## SSBP1 Single-stranded DNA-binding protein, mitochondrial in Bos taurus [Q32PB0]

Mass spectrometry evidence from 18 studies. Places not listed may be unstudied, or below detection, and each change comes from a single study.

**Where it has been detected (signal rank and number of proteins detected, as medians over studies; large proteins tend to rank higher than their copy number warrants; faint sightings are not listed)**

• myoblasts [no. 370 of 4800 (1 study)]
• 8-12 cell embryo [no. 300 of 1600 (1 study)]
• embryo [no. 320 of 1700 (1 study)]
• 4-6 cell embryo [no. 320 of 1600 (1 study)]
• submandibular gland [no. 490 of 3100 (1 study)]
• blastocyst [no. 450 of 2200 (2 studies, 390 to 510)]
• sperm [no. 750 of 1700 (3 studies, 600 to 780)]
• cerebral cortex [no. 780 of 1200 (1 study)]
• kidney [no. 1700 of 5200 (1 study)]
• cumulus cells [no. 1100 of 2100 (1 study)]
• endometrial epithelial cells [no. 1000 of 1700 (1 study)]
• testis [no. 1700 of 4400 (1 study)]
• granulosa cells [no. 1700 of 4100 (1 study)]
• rumen epithelium [no. 1700 of 3000 (1 study)]
• arcuate nucleus [no. 2400 of 4300 (1 study)]

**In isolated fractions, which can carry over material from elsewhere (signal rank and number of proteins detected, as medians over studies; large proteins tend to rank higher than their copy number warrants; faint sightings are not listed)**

• heart, mitochondria [no. 240 of 3500 (1 study)]

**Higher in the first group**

• estrous cycle day 8-12 vs day 5-7, in corpus luteum of German Fleckvieh dairy cows: 1.8x (n=8)